Title: ZnT35C (RE54080p) in Drosophila melanogaster

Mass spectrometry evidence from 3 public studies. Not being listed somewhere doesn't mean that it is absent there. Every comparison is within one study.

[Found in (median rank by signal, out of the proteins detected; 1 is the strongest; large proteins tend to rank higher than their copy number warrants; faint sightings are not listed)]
- testis | #2100 of 5700 (1 study)

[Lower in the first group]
- dissected guts of adult male Drosophila melanogaster; P. entomophila infection (6 h) vs uninfected: 2.1× (n=5)

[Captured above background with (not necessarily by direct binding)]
- streptavidin pull-downs of biotinylated proteins from flies with pan-neuronal expression of TurboID-Rab2; active TurboID-Rab2 Q65L vs inactive TurboID-Rab2 S20N: quantified only in Rab2 Q65L active (n=4)